== Sus scrofa CPNE2 – Copine-2 [A0A287AKE4] ==

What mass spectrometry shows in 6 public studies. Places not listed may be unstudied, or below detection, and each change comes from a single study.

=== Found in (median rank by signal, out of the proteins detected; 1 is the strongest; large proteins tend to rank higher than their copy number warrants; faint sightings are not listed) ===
• oocytes: rank 620 of 1700 (1 study)
• anterior pituitary cells: rank 2200 of 6400 (1 study)
• caudate nucleus: rank 2500 of 5100 (1 study)
• cerebral cortex: rank 2400 of 4600 (1 study)
• pancreatic ductal organoids: rank 3300 of 8300 (1 study)
• lung: rank 3000 of 6100 (1 study)
• longissimus dorsi muscle: rank 3500 of 5100 (1 study)